**V5I1C9 – Putative conserved secreted protein in Ixodes ricinus**

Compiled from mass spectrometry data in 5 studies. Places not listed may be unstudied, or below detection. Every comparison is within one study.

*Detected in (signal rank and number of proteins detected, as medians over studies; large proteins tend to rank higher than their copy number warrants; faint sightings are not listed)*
* midgut | #41 of 800 (3 studies, 15 to 300)

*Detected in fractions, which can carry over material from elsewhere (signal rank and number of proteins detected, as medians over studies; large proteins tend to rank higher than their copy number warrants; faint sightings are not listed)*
* hemolymph plasma, blood plasma | #42 of 310 (1 study)

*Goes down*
* midgut of Ixodes ricinus nymphs; two days of feeding vs unfed: quantified only in unfed (n=3)
* midgut of adult female Ixodes ricinus ticks; 1 day of feeding vs unfed: 2.5-fold (n=3)
* midgut of adult female Ixodes ricinus ticks; 3 days of feeding vs unfed: 4.5-fold (n=3)
* midgut of adult female Ixodes ricinus ticks; 11 days after detachment vs unfed: quantified only in Unfed (n=3)